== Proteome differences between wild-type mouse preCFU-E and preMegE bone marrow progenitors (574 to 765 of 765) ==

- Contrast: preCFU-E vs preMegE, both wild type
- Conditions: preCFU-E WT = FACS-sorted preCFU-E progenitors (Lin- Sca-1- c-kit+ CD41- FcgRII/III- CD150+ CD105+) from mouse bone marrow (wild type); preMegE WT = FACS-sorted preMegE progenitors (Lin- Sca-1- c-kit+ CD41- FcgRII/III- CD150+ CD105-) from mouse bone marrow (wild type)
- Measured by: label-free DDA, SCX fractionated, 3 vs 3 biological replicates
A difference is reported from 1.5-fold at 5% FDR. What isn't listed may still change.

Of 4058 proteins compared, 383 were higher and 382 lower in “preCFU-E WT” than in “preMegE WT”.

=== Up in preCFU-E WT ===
{"Gene": "Cars1", "Name": "Cysteine--tRNA ligase, cytoplasmic", "Fold": "1.6-fold"}
{"Gene": "Mtx2", "Name": "Metaxin-2", "Fold": "1.6-fold"}
{"Gene": "Rps26", "Name": "Small ribosomal subunit protein eS26", "Fold": "1.6-fold"}
{"Gene": "Ero1a", "Name": "ERO1-like protein alpha", "Fold": "1.6-fold"}
{"Gene": "Rsl1d1", "Name": "Ribosomal L1 domain-containing protein 1", "Fold": "1.6-fold"}
{"Gene": "Gnl2", "Name": "Nucleolar GTP-binding protein 2", "Fold": "1.6-fold"}
{"Gene": "Nup37", "Name": "Nucleoporin Nup37", "Fold": "1.6-fold"}
{"Gene": "Gtf2h2", "Name": "General transcription factor IIH subunit 2", "Fold": "1.6-fold"}
{"Gene": "Spout1", "Name": "28S rRNA (uridine-N(3))-methyltransferase", "Fold": "1.6-fold"}
{"Gene": "Timm8a1", "Name": "Mitochondrial import inner membrane translocase subunit Tim8 A", "Fold": "1.6-fold"}
{"Gene": "Gart", "Name": "Trifunctional purine biosynthetic protein adenosine-3", "Fold": "1.6-fold"}
{"Gene": "Atp5mg", "Name": "ATP synthase F(0) complex subunit g, mitochondrial", "Fold": "1.6-fold"}
{"Gene": "Sdcbp", "Name": "Syntenin-1", "Fold": "1.6-fold"}
{"Gene": "Hsp90aa1", "Name": "Heat shock protein HSP 90-alpha", "Fold": "1.6-fold"}
{"Gene": "Clasp1", "Name": "CLIP-associating protein 1", "Fold": "1.6-fold"}
{"Gene": "Incenp", "Name": "Inner centromere protein", "Fold": "1.6-fold"}
{"Gene": "Top2a", "Name": "DNA topoisomerase 2-alpha", "Fold": "1.6-fold"}
{"Gene": "Znrd2", "Name": "Protein ZNRD2", "Fold": "1.6-fold"}
{"Gene": "Rtf2", "Name": "Replication termination factor 2", "Fold": "1.6-fold"}
{"Gene": "Eef1a1", "Name": "Elongation factor 1-alpha 1", "Fold": "1.6-fold"}
{"Gene": "Memo1", "Name": "Protein MEMO1", "Fold": "1.6-fold"}
{"Gene": "Eef1e1", "Name": "Eukaryotic translation elongation factor 1 epsilon-1", "Fold": "1.6-fold"}
{"Gene": "Nubp2", "Name": "Cytosolic Fe-S cluster assembly factor NUBP2", "Fold": "1.6-fold"}
{"Gene": "Ndufa4", "Name": "Cytochrome c oxidase subunit NDUFA4", "Fold": "1.6-fold"}
{"Gene": "Nol11", "Name": "Nucleolar protein 11", "Fold": "1.6-fold"}
{"Gene": "Parp9", "Name": "Protein mono-ADP-ribosyltransferase PARP9", "Fold": "1.6-fold"}
{"Gene": "Acss1", "Name": "Acetyl-coenzyme A synthetase 2-like, mitochondrial", "Fold": "1.6-fold"}
{"Gene": "Med4", "Name": "Mediator of RNA polymerase II transcription subunit 4", "Fold": "1.6-fold"}
{"Gene": "Mrfap1", "Name": "MORF4 family-associated protein 1", "Fold": "1.6-fold"}
{"Gene": "Gnl3", "Name": "Guanine nucleotide-binding protein-like 3", "Fold": "1.6-fold"}
{"Gene": "Polr1b", "Name": "DNA-directed RNA polymerase I subunit RPA2", "Fold": "1.6-fold"}
{"Gene": "Nolc1", "Name": "Nucleolar and coiled-body phosphoprotein 1", "Fold": "1.6-fold"}
{"Gene": "Ndufa13", "Name": "NADH dehydrogenase [ubiquinone] 1 alpha subcomplex subunit 13", "Fold": "1.6-fold"}
{"Gene": "Rpl3", "Name": "Large ribosomal subunit protein uL3", "Fold": "1.6-fold"}
{"Gene": "Npm3", "Name": "Nucleoplasmin-3", "Fold": "1.6-fold"}
{"Gene": "Gemin5", "Name": "Gem-associated protein 5", "Fold": "1.6-fold"}
{"Gene": "Atad2", "Name": "ATPase family AAA domain-containing protein 2", "Fold": "1.6-fold"}
{"Gene": "Slx9", "Name": "Ribosome biogenesis protein SLX9 homolog", "Fold": "1.6-fold"}
{"Gene": "Timm9", "Name": "Mitochondrial import inner membrane translocase subunit Tim9", "Fold": "1.6-fold"}
{"Gene": "Coa3", "Name": "Cytochrome c oxidase assembly factor 3 homolog, mitochondrial", "Fold": "1.6-fold"}
{"Gene": "Wdr36", "Name": "WD repeat domain 36", "Fold": "1.6-fold"}
{"Gene": "Caprin1", "Name": "Caprin-1", "Fold": "1.6-fold"}
{"Gene": "Mogs", "Name": "Mannosyl-oligosaccharide glucosidase", "Fold": "1.6-fold"}
{"Gene": "Nvl", "Name": "Nuclear valosin-containing protein-like", "Fold": "1.6-fold"}
{"Gene": "Ndufa10", "Name": "NADH dehydrogenase [ubiquinone] 1 alpha subcomplex subunit 10, mitochondrial", "Fold": "1.6-fold"}
{"Gene": "Rpl7", "Name": "Large ribosomal subunit protein uL30", "Fold": "1.6-fold"}
{"Gene": "Eif3j1/Eif3j2", "Name": "Eukaryotic translation initiation factor 3 subunit J-A", "Fold": "1.6-fold"}
{"Gene": "Nop14", "Name": "Nucleolar protein 14", "Fold": "1.6-fold"}
{"Gene": "Mrps15", "Name": "Small ribosomal subunit protein uS15m", "Fold": "1.6-fold"}
{"Gene": "Tomm40", "Name": "Mitochondrial import receptor subunit TOM40 homolog", "Fold": "1.6-fold"}
{"Gene": "Rpl10/Rpl10l", "Name": "Large ribosomal subunit protein uL16", "Fold": "1.6-fold"}
{"Gene": "Ppid", "Name": "Peptidyl-prolyl cis-trans isomerase D", "Fold": "1.6-fold"}
{"Gene": "Dnajc11", "Name": "DnaJ homolog subfamily C member 11", "Fold": "1.5-fold"}
{"Gene": "Mrpl39", "Name": "Large ribosomal subunit protein mL39", "Fold": "1.5-fold"}
{"Gene": "Cacybp", "Name": "Calcyclin-binding protein", "Fold": "1.5-fold"}
{"Gene": "Nsun5", "Name": "28S rRNA (cytosine-C(5))-methyltransferase", "Fold": "1.5-fold"}
{"Gene": "Dcaf13", "Name": "DDB1- and CUL4-associated factor 13", "Fold": "1.5-fold"}
{"Gene": "Ttc27", "Name": "Tetratricopeptide repeat protein 27", "Fold": "1.5-fold"}
{"Gene": "Rplp1", "Name": "Large ribosomal subunit protein P1", "Fold": "1.5-fold"}
{"Gene": "Hspa8", "Name": "Heat shock cognate 71 kDa protein", "Fold": "1.5-fold"}
{"Gene": "Rpl11", "Name": "Large ribosomal subunit protein uL5", "Fold": "1.5-fold"}
{"Gene": "Timm50", "Name": "Mitochondrial import inner membrane translocase subunit TIM50", "Fold": "1.5-fold"}
{"Gene": "Hectd1", "Name": "E3 ubiquitin-protein ligase HECTD1", "Fold": "1.5-fold"}
{"Gene": "Pfdn1", "Name": "Prefoldin subunit 1", "Fold": "1.5-fold"}
{"Gene": "Zc3hav1", "Name": "Zinc finger CCCH-type antiviral protein 1", "Fold": "1.5-fold"}
{"Gene": "Rpl30", "Name": "Large ribosomal subunit protein eL30", "Fold": "1.5-fold"}
{"Gene": "Urb1", "Name": "Nucleolar pre-ribosomal-associated protein 1", "Fold": "1.5-fold"}
{"Gene": "Mdp1", "Name": "Magnesium-dependent phosphatase 1", "Fold": "1.5-fold"}
{"Gene": "Bcl2l13", "Name": "Bcl-2-like protein 13", "Fold": "1.5-fold"}
{"Gene": "Clpx", "Name": "ATP-dependent clpX-like chaperone, mitochondrial", "Fold": "1.5-fold"}
{"Gene": "Rps5", "Name": "Small ribosomal subunit protein uS7", "Fold": "1.5-fold"}
{"Gene": "Rplp2", "Name": "Large ribosomal subunit protein P2", "Fold": "1.5-fold"}
{"Gene": "Pabpc1", "Name": "Polyadenylate-binding protein 1", "Fold": "1.5-fold"}
{"Gene": "Srm", "Name": "Spermidine synthase", "Fold": "1.5-fold"}
{"Gene": "Cfap418", "Name": "Cilia- and flagella-associated protein 418", "Fold": "1.5-fold"}
{"Gene": "Rpl28", "Name": "Large ribosomal subunit protein eL28", "Fold": "1.5-fold"}
{"Gene": "Steap3", "Name": "Metalloreductase STEAP3", "Fold": "1.5-fold"}
{"Gene": "Naca", "Name": "Nascent polypeptide-associated complex subunit alpha, muscle-specific form", "Fold": "1.5-fold"}
{"Gene": "Eif3g", "Name": "Eukaryotic translation initiation factor 3 subunit G", "Fold": "1.5-fold"}
{"Gene": "Abce1", "Name": "ATP-binding cassette sub-family E member 1", "Fold": "1.5-fold"}
{"Gene": "Sfxn1", "Name": "Sideroflexin-1", "Fold": "1.5-fold"}
{"Gene": "Nop10", "Name": "H/ACA ribonucleoprotein complex subunit 3", "Fold": "1.5-fold"}
{"Gene": "Pnpt1", "Name": "Polyribonucleotide nucleotidyltransferase 1, mitochondrial", "Fold": "1.5-fold"}
{"Gene": "Ebna1bp2", "Name": "Probable rRNA-processing protein EBP2", "Fold": "1.5-fold"}
{"Gene": "Rpl18", "Name": "Large ribosomal subunit protein eL18", "Fold": "1.5-fold"}
{"Gene": "Tcf3", "Name": "Transcription factor E2-alpha", "Fold": "1.5-fold"}
{"Gene": "Txnl1", "Name": "Thioredoxin-like protein 1", "Fold": "1.5-fold"}
{"Gene": "Mrpl10", "Name": "Large ribosomal subunit protein uL10m", "Fold": "1.5-fold"}
{"Gene": "Rps11", "Name": "Small ribosomal subunit protein uS17", "Fold": "1.5-fold"}
{"Gene": "Mat2a", "Name": "S-adenosylmethionine synthase isoform type-2", "Fold": "1.5-fold"}
{"Gene": "Eif4g1", "Name": "Eukaryotic translation initiation factor 4 gamma 1", "Fold": "1.5-fold"}
{"Gene": "Ndufb3", "Name": "NADH dehydrogenase [ubiquinone] 1 beta subcomplex subunit 3", "Fold": "1.5-fold"}
{"Gene": "Klhdc4", "Name": "Kelch domain-containing protein 4", "Fold": "1.5-fold"}
{"Gene": "Ddx39a", "Name": "ATP-dependent RNA helicase DDX39A", "Fold": "1.5-fold"}
{"Gene": "Mrps2", "Name": "Small ribosomal subunit protein uS2m", "Fold": "1.5-fold"}
{"Gene": "Gfi1b", "Name": "Zinc finger protein Gfi-1b", "Fold": "1.5-fold"}
{"Gene": "Dhodh", "Name": "Dihydroorotate dehydrogenase (quinone), mitochondrial", "Fold": "1.5-fold"}

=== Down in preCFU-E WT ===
{"Symbol": "Yy1", "Protein name": "Transcriptional repressor protein YY1", "Fold": "1.7-fold"}
{"Symbol": "H1-1", "Protein name": "Histone H1.1", "Fold": "1.7-fold"}
{"Symbol": "Wdfy4", "Protein name": "WD repeat- and FYVE domain-containing protein 4", "Fold": "1.7-fold"}
{"Symbol": "Cetn2", "Protein name": "Centrin-2", "Fold": "1.7-fold"}
{"Symbol": "Gmfg", "Protein name": "Glia maturation factor gamma", "Fold": "1.7-fold"}
{"Symbol": "Rps6ka3", "Protein name": "Ribosomal protein S6 kinase alpha-3", "Fold": "1.7-fold"}
{"Symbol": "Osbpl8", "Protein name": "Oxysterol-binding protein-related protein 8", "Fold": "1.7-fold"}
{"Symbol": "Rp2", "Protein name": "Protein XRP2", "Fold": "1.7-fold"}
{"Symbol": "Tmem43", "Protein name": "Transmembrane protein 43", "Fold": "1.7-fold"}
{"Symbol": "Znf24", "Protein name": "Zinc finger protein 24", "Fold": "1.7-fold"}
{"Symbol": "Anxa11", "Protein name": "Annexin A11", "Fold": "1.7-fold"}
{"Symbol": "H1-4", "Protein name": "Histone H1.4", "Fold": "1.7-fold"}
{"Symbol": "Itgb1bp1", "Protein name": "Integrin beta-1-binding protein 1", "Fold": "1.7-fold"}
{"Symbol": "Pts", "Protein name": "6-pyruvoyl tetrahydrobiopterin synthase", "Fold": "1.6-fold"}
{"Symbol": "Pafah1b3", "Protein name": "Platelet-activating factor acetylhydrolase IB subunit alpha1", "Fold": "1.6-fold"}
{"Symbol": "Atf7", "Protein name": "Cyclic AMP-dependent transcription factor ATF-7", "Fold": "1.6-fold"}
{"Symbol": "Mif", "Protein name": "Macrophage migration inhibitory factor", "Fold": "1.6-fold"}
{"Symbol": "Apoe", "Protein name": "Apolipoprotein E", "Fold": "1.6-fold"}
{"Symbol": "Cggbp1", "Protein name": "CGG triplet repeat-binding protein 1", "Fold": "1.6-fold"}
{"Symbol": "Hmgb1", "Protein name": "High mobility group protein B1", "Fold": "1.6-fold"}
{"Symbol": "Ago1", "Protein name": "Protein argonaute-1", "Fold": "1.6-fold"}
{"Symbol": "Man2b1", "Protein name": "Lysosomal alpha-mannosidase", "Fold": "1.6-fold"}
{"Symbol": "Mef2c", "Protein name": "Myocyte-specific enhancer factor 2C", "Fold": "1.6-fold"}
{"Symbol": "Sfxn3", "Protein name": "Sideroflexin-3", "Fold": "1.6-fold"}
{"Symbol": "Stx4", "Protein name": "Syntaxin-4", "Fold": "1.6-fold"}
{"Symbol": "Ccar2", "Protein name": "Cell cycle and apoptosis regulator protein 2", "Fold": "1.6-fold"}
{"Symbol": "Tgfb1", "Protein name": "Transforming growth factor beta-1 proprotein", "Fold": "1.6-fold"}
{"Symbol": "Gns", "Protein name": "N-acetylglucosamine-6-sulfatase", "Fold": "1.6-fold"}
{"Symbol": "Ripor1", "Protein name": "Rho family-interacting cell polarization regulator 1", "Fold": "1.6-fold"}
{"Symbol": "Tap2", "Protein name": "Antigen peptide transporter 2", "Fold": "1.6-fold"}
{"Symbol": "Rnaseh2c", "Protein name": "Ribonuclease H2 subunit C", "Fold": "1.6-fold"}
{"Symbol": "Ugp2", "Protein name": "UTP--glucose-1-phosphate uridylyltransferase", "Fold": "1.6-fold"}
{"Symbol": "Macf1", "Protein name": "Actin cross-linking family 7", "Fold": "1.6-fold"}
{"Symbol": "Tdp1", "Protein name": "Tyrosyl-DNA phosphodiesterase 1", "Fold": "1.6-fold"}
{"Symbol": "Pdcd4", "Protein name": "Programmed cell death protein 4", "Fold": "1.6-fold"}
{"Symbol": "Setd7", "Protein name": "Histone-lysine N-methyltransferase SETD7", "Fold": "1.6-fold"}
{"Symbol": "Fkbp5", "Protein name": "Peptidyl-prolyl cis-trans isomerase FKBP5", "Fold": "1.6-fold"}
{"Symbol": "Rcn1", "Protein name": "Reticulocalbin-1", "Fold": "1.6-fold"}
{"Symbol": "Fermt3", "Protein name": "Fermitin family homolog 3", "Fold": "1.6-fold"}
{"Symbol": "Igtp", "Protein name": "Immunity-related GTPase family M protein 3", "Fold": "1.6-fold"}
{"Symbol": "Smarce1", "Protein name": "SWI/SNF-related matrix-associated actin-dependent regulator of chromatin subfamily E member 1", "Fold": "1.6-fold"}
{"Symbol": "Lmnb2", "Protein name": "Lamin-B2", "Fold": "1.6-fold"}
{"Symbol": "Nmi", "Protein name": "N-myc-interactor", "Fold": "1.6-fold"}
{"Symbol": "Deptor", "Protein name": "DEP domain-containing mTOR-interacting protein", "Fold": "1.6-fold"}
{"Symbol": "Mdc1", "Protein name": "Mediator of DNA damage checkpoint protein 1", "Fold": "1.6-fold"}
{"Symbol": "Arpc4", "Protein name": "Actin-related protein 2/3 complex subunit 4", "Fold": "1.6-fold"}
{"Symbol": "Myh9", "Protein name": "Myosin-9", "Fold": "1.6-fold"}
{"Symbol": "Fn1", "Protein name": "Fibronectin", "Fold": "1.6-fold"}
{"Symbol": "Tgm2", "Protein name": "Protein-glutamine gamma-glutamyltransferase 2", "Fold": "1.6-fold"}
{"Symbol": "Ctsz", "Protein name": "Cathepsin Z", "Fold": "1.6-fold"}
{"Symbol": "Aip", "Protein name": "AH receptor-interacting protein", "Fold": "1.6-fold"}
{"Symbol": "Actr3", "Protein name": "Actin-related protein 3", "Fold": "1.6-fold"}
{"Symbol": "Txndc12", "Protein name": "Thioredoxin domain-containing protein 12", "Fold": "1.6-fold"}
{"Symbol": "Lypla2", "Protein name": "Acyl-protein thioesterase 2", "Fold": "1.6-fold"}
{"Symbol": "Ostf1", "Protein name": "Osteoclast-stimulating factor 1", "Fold": "1.6-fold"}
{"Symbol": "Clic1", "Protein name": "Chloride intracellular channel protein 1", "Fold": "1.6-fold"}
{"Symbol": "H2az2/H2az1", "Protein name": "Histone H2A.V", "Fold": "1.6-fold"}
{"Symbol": "Sh3kbp1", "Protein name": "SH3 domain-containing kinase-binding protein 1", "Fold": "1.6-fold"}
{"Symbol": "Tpd52", "Protein name": "Tumor protein D52", "Fold": "1.6-fold"}
{"Symbol": "Srbd1", "Protein name": "S1 RNA-binding domain-containing protein 1", "Fold": "1.6-fold"}
{"Symbol": "Ankrd13a", "Protein name": "Ankyrin repeat domain-containing protein 13A", "Fold": "1.6-fold"}
{"Symbol": "Septin1", "Protein name": "Septin-1", "Fold": "1.6-fold"}
{"Symbol": "Vrk3", "Protein name": "Serine/threonine-protein kinase VRK3", "Fold": "1.6-fold"}
{"Symbol": "Wipf1", "Protein name": "WAS/WASL-interacting protein family member 1", "Fold": "1.6-fold"}
{"Symbol": "Gtf2i", "Protein name": "General transcription factor II-I", "Fold": "1.6-fold"}
{"Symbol": "Ccar1", "Protein name": "Cell division cycle and apoptosis regulator protein 1", "Fold": "1.6-fold"}
{"Symbol": "Pafah2", "Protein name": "Platelet-activating factor acetylhydrolase 2, cytoplasmic", "Fold": "1.5-fold"}
{"Symbol": "Lims1", "Protein name": "LIM and senescent cell antigen-like-containing domain protein 1", "Fold": "1.5-fold"}
{"Symbol": "Anxa6", "Protein name": "Annexin A6", "Fold": "1.5-fold"}
{"Symbol": "Ehd4", "Protein name": "EH domain-containing protein 4", "Fold": "1.5-fold"}
{"Symbol": "Aspscr1", "Protein name": "Tether containing UBX domain for GLUT4", "Fold": "1.5-fold"}
{"Symbol": "Hnrnpr", "Protein name": "Heterogeneous nuclear ribonucleoprotein Q", "Fold": "1.5-fold"}
{"Symbol": "Vwa5a", "Protein name": "von Willebrand factor A domain-containing protein 5A", "Fold": "1.5-fold"}
{"Symbol": "Cyrib", "Protein name": "CYFIP-related Rac1 interactor B", "Fold": "1.5-fold"}
{"Symbol": "Numa1", "Protein name": "Nuclear mitotic apparatus protein 1", "Fold": "1.5-fold"}
{"Symbol": "Fnbp1", "Protein name": "Formin-binding protein 1", "Fold": "1.5-fold"}
{"Symbol": "Ftl1", "Protein name": "Ferritin light chain 1", "Fold": "1.5-fold"}
{"Symbol": "Washc2", "Protein name": "WASH complex subunit 2", "Fold": "1.5-fold"}
{"Symbol": "Nutf2", "Protein name": "Nuclear transport factor 2", "Fold": "1.5-fold"}
{"Symbol": "H2-D1/H2-L", "Protein name": "H-2 class I histocompatibility antigen, D-B alpha chain", "Fold": "1.5-fold"}
{"Symbol": "Cisd2", "Protein name": "CDGSH iron-sulfur domain-containing protein 2", "Fold": "1.5-fold"}
{"Symbol": "Ttc38", "Protein name": "Tetratricopeptide repeat protein 38", "Fold": "1.5-fold"}
{"Symbol": "Adam10", "Protein name": "Disintegrin and metalloproteinase domain-containing protein 10", "Fold": "1.5-fold"}
{"Symbol": "Glud1", "Protein name": "Glutamate dehydrogenase 1, mitochondrial", "Fold": "1.5-fold"}
{"Symbol": "Prkacb", "Protein name": "cAMP-dependent protein kinase catalytic subunit beta", "Fold": "1.5-fold"}
{"Symbol": "Cdc40", "Protein name": "Pre-mRNA-processing factor 17", "Fold": "1.5-fold"}
{"Symbol": "Map4", "Protein name": "Microtubule-associated protein 4", "Fold": "1.5-fold"}
{"Symbol": "Hp1bp3", "Protein name": "Heterochromatin protein 1-binding protein 3", "Fold": "1.5-fold"}
{"Symbol": "Gnpnat1", "Protein name": "Glucosamine 6-phosphate N-acetyltransferase", "Fold": "1.5-fold"}
{"Symbol": "Rac1/Rac3", "Protein name": "Ras-related C3 botulinum toxin substrate 1", "Fold": "1.5-fold"}
{"Symbol": "Arhgap17", "Protein name": "Rho GTPase-activating protein 17", "Fold": "1.5-fold"}
{"Symbol": "Anxa4", "Protein name": "Annexin A4", "Fold": "1.5-fold"}
{"Symbol": "Cap1", "Protein name": "Adenylyl cyclase-associated protein 1", "Fold": "1.5-fold"}
{"Symbol": "Osbpl1a", "Protein name": "Oxysterol-binding protein-related protein 1", "Fold": "1.5-fold"}
{"Symbol": "Palm", "Protein name": "Paralemmin-1", "Fold": "1.5-fold"}